## ATP1A4 (Sodium/potassium-transporting ATPase subunit alpha), Macaca fascicularis

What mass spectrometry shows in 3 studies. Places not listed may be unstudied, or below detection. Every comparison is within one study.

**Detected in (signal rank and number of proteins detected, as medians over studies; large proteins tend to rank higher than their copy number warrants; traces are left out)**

- cerebral cortex	#21 of 5300 (1 study)
- spinal cord	#22 of 5200 (1 study)
- sperm	#180 of 1500 (1 study)

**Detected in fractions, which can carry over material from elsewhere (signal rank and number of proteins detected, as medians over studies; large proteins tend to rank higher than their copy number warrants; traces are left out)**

- cerebral cortex, synaptosomes	#180 of 7900 (1 study)